Title: AIM23 – Altered inheritance of mitochondria protein 23, mitochondrial in Saccharomyces cerevisiae

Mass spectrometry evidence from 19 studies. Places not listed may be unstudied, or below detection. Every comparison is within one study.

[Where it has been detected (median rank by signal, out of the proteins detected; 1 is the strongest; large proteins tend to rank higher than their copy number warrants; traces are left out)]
* cultured cells	#2200 of 3900 (15 studies, middle half 1600 to 2500)

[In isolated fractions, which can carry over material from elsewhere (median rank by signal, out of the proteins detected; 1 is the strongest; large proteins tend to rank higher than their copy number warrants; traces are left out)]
* cultured cells, 3,000 g pellet	#370 of 3900 (1 study)
* cultured cells, 1,000 g pellet	#430 of 3900 (1 study)
* cultured cells, mitochondria	#520 of 2800 (1 study)
* cultured cells, 6,000 g pellet	#910 of 4000 (1 study)

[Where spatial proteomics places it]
* mitochondrion	yeast cells

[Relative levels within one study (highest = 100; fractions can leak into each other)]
* fractions of cultured cells: 3,000 g pellet 100, 1,000 g pellet 76, 6,000 g pellet 24

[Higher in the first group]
* wild-type Saccharomyces cerevisiae cells grown in SCD medium | tunicamycin (4 h) vs untreated, in rpn4 deletion cells | 2× (n=4)
* Saccharomyces cerevisiae BY4741 cells | 2 h glycerol at 37°C vs glucose, wild type | 1.7× (n=4)

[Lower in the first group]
* W303 Saccharomyces cerevisiae cells synchronized in G1 with alpha factor and released | nocodazole mitotic arrest (90 min) vs early S-phase (30 min) after release from G1 | 1.4× (n=3)

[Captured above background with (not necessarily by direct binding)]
* anti-FLAG pull-downs from lysed mitochondria of Saccharomyces cerevisiae | Phb2-FLAG pull-down vs untagged wild-type control, LDS elution | 7× (n=3)